## Zdhhc6 Palmitoyltransferase ZDHHC6 in Mus musculus

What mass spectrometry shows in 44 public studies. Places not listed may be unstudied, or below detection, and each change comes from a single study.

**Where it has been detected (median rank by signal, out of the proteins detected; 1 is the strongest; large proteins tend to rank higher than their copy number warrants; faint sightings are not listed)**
- NSC-34 cells  #1900 of 6300 (1 study)
- Hepa 1-6 cells  #2700 of 7800 (1 study)
- Neuro-2a cells  #2900 of 7200 (2 studies, 2000 to 3800)
- dorsal root ganglion  #3300 of 8800 (2 studies, 1700 to 4800)
- MIN6 cells  #3300 of 8300 (1 study)
- MH22a cells  #3100 of 6300 (1 study)
- pancreas  #3600 of 7900 (1 study)
- naive CD4+ T cells  #2700 of 3800 (1 study)
- kidney  #3300 of 5900 (2 studies, 2800 to 3900)
- stomach  #3700 of 7100 (1 study)
- pancreatic cancer cells  #3700 of 7100 (1 study)
- spinal cord stem cell cultures  #3900 of 7700 (1 study)
- lung adenocarcinoma cells  #3400 of 5500 (1 study)
- N9 microglia  #3600 of 6300 (1 study)
- hepatoma cells  #4400 of 8600 (1 study)
- embryonic fibroblasts  #4200 of 7700 (3 studies, 3600 to 5700)
- hematopoietic progenitor cells  #4100 of 6600 (1 study)
- bone marrow-derived macrophages  #4500 of 7800 (1 study)
- IMG microglial cells  #4600 of 8100 (1 study)
- Th17 cells  #4000 of 6000 (1 study)
- cortical astrocytes  #4200 of 6500 (1 study)
- fibroblasts  #4800 of 7900 (1 study)
- kidney glomerulus  #5000 of 8800 (1 study)
- B16-F10 cells  #4700 of 7400 (1 study)
- T cells  #4700 of 7400 (1 study)
- BV-2 cells  #4900 of 8100 (1 study)
- spinal cord macrophages  #5000 of 8400 (1 study)
- peritoneal macrophages  #4600 of 6800 (1 study)
- retina  #4900 of 7300 (1 study)
- intestinal epithelial cells  #5000 of 7300 (1 study)
- spleen  #5500 of 8300 (1 study)
- CD8+ T cells  #5300 of 7700 (1 study)
- subcutaneous adipose tissue  #5700 of 8700 (1 study)
- brown adipose tissue  #5500 of 7900 (1 study)
- visceral adipose tissue  #5900 of 8700 (1 study)

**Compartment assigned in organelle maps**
- endoplasmic reticulum and golgi apparatus  E14TG2a cells

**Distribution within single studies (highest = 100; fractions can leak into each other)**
- dorsal root ganglion 100, paw skin 19, dorsal spinal cord 14

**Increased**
- membrane fraction of bone marrow cells from INR leukemic mice co-cultured with bone marrow endothelial cells; Compound 27 Elovl1 inhibitor (7 days) vs vehicle: 1.6x (n=3)
- mouse embryonic fibroblasts and early iPSC colonies during reprogramming with Yamanaka factors; CYLD-deficient vs wild-type, day 3 of reprogramming: 1.5x (n=3)
- mouse embryonic fibroblasts and early iPSC colonies during reprogramming with Yamanaka factors; CYLD-deficient vs wild-type, day 4 of reprogramming: 1.8x (n=3)
- mouse embryonic fibroblasts and early iPSC colonies during reprogramming with Yamanaka factors; day 3 vs day 0 of reprogramming, CYLD-deficient: 1.6x (n=3)

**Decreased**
- liver of mice; high-fat diet vs normal chow diet: 1.5x (n=8)
- cultured primary mouse mast cells; IgE and IL-4 vs untreated: 1.7x (n=4)
- cultured primary mouse mast cells; IgE, IL-4 and IL-33 vs untreated: 1.9x (n=4)
- mouse MBEC4 brain microvascular endothelial cells; low arginine vs normal arginine medium, both with DMSO: 1.5x (n=3)

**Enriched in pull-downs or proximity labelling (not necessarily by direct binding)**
- biotinylated proteins captured from hippocampal CA1 of mice; PSD95-TurboID in stratum oriens vs control TurboID: quantified only in Stratum oriens (n=4)
- acyl-biotin exchange pull-downs from immortalized mouse bone marrow-derived macrophages; hydroxylamine-treated vs no-hydroxylamine control, LPS-stimulated cells: quantified only in LPS HA+ (n=3)

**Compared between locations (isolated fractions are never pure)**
- Mus musculus; cTECs vs mTECs: 1.3x lower (n=3)
- Mus musculus; dorsal spinal cord vs dorsal root ganglia: 6.5x lower (n=6)